Adenylate kinase isoenzyme 6 homolog FAP7 (FAP7) in Saccharomyces cerevisiae

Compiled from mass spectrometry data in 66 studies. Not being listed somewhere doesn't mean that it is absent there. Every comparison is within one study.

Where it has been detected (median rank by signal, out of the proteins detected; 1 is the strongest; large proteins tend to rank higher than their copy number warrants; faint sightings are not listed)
  cultured cells; #1600 of 3500 (56 studies, middle half 1300 to 1900)
  colonies; #1600 of 2500 (1 study)

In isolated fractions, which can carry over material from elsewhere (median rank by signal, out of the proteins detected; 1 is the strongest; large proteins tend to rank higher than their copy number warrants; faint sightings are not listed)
  cultured cells, nucleus; #850 of 3300 (1 study)

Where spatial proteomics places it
  nucleus; yeast cells

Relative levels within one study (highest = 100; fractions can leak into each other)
  fractions of cultured cells: whole 100, carbonate-washed membranes 44, crude membranes 30, ER membranes, Rtn1 immunoisolation 23
  fractions of cultured cells: cytosol 100, 3,000 g pellet 26, 12,000 g pellet 24, 24,000 g pellet 24, down to 78,000 g pellet 4

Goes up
  psr1 psr2 double deletion vs wild type — Saccharomyces cerevisiae P1 strain colonies grown 4 days on GMA medium — 1.6× (n=3)
  nitrogen limitation (C/N 30) vs carbon limitation — Saccharomyces cerevisiae chemostat cultures at dilution rate 0.2 per hour — 1.6× (n=2)
  Hsf1 depletion with Msn2/Msn4 deletion vs wild type, at 37 °C for 60 min — Saccharomyces cerevisiae cells — quantified only in Mutant pellet 37C (n=3)
  42 °C for 30 min vs 25 °C, control strain — Saccharomyces cerevisiae anchor-away strain cells — 3.7× (n=3)
  42 °C for 30 min vs 25 °C, Hsf1-depleted Msn2/4-deleted cells — Saccharomyces cerevisiae anchor-away strain cells — 4.2× (n=3)
  Hsf1 depletion with Msn2/Msn4 deletion vs control strain, at 37 °C for 30 min — Saccharomyces cerevisiae anchor-away strain cells — 2.5× (n=3)
  Sam37 S194E,S199E,T201E phosphomimetic mutant vs wild type, both at 37 °C — mitochondria isolated from Saccharomyces cerevisiae YPH499 cells — 2.2× (n=4)

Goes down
  37 °C for 60 min vs 25 °C, Hsf1-depleted Msn2/4-deleted cells — Saccharomyces cerevisiae cells — 3.7× (n=3)
  2 h glycerol at 37°C vs glucose, wild type — Saccharomyces cerevisiae BY4741 cells — 1.6× (n=4)
  ethanol vs glucose as carbon source, wild type — Saccharomyces cerevisiae cells — 1.6× (n=4)
  prior heat shock vs no heat shock, 1 h glucose starvation with antimycin A — haploid Saccharomyces cerevisiae cells grown in SCD medium — 1.9× (n=4)

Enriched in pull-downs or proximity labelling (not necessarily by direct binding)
  GFP-Sgt1 pull-down vs GFP alone, at 30 °C — anti-GFP pull-downs from Saccharomyces cerevisiae cells expressing GFP or GFP-Sgt1 — 4.8× (n=4)
  GFP-Sgt1 pull-down vs GFP alone, after heat shock at 42 °C for 30 min — anti-GFP pull-downs from Saccharomyces cerevisiae cells expressing GFP or GFP-Sgt1 — 4.3× (n=4)
  Lsm1-TAP pull-down vs total extract — TAP-tag purifications from Saccharomyces cerevisiae cells vs total protein extract of Saccharomyces cerevisiae cells — 6.6× (n=3)
  Mcm4-GFP pull-down vs untagged control, both with MMS — GFP-trap pull-downs from Saccharomyces cerevisiae W303 cells — quantified only in Mcm4-GFP, MMS (n=3)

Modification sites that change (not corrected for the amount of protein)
  S188 phosphorylation (Q12055): nitrogen starvation vs exponential growth, wild type — Saccharomyces cerevisiae wild-type cells grown in synthetic dextrose complete medium — 3.2× lower (n=6)
  S188 phosphorylation (Q12055): starvation vs exponential growth — Saccharomyces cerevisiae BY4741 cells — 2.1× lower (n=2)
  S196 phosphorylation (Q12055): starvation vs exponential growth — Saccharomyces cerevisiae BY4741 cells — 2.6× lower (n=2)